Title: Pseudomonas aeruginosa PA14_17550 AMP nucleosidase

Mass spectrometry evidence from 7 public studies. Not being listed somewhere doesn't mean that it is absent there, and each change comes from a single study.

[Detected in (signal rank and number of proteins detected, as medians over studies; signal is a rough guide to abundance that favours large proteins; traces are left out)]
cultured cells	rank 860 of 2600 (6 studies, 600 to 1500)

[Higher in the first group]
Pseudomonas aeruginosa PA14 liquid cultures | 10 h vs 1 h of growth | 1.7× (n=4)

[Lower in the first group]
Pseudomonas aeruginosa UCBPP-PA14 cells in MOPS minimal medium | nutrient-replete growth vs 48 h nitrogen starvation | 1.6× (n=4)
Pseudomonas aeruginosa PA14 liquid cultures | 3 h vs 1 h of growth | 1.6× (n=4)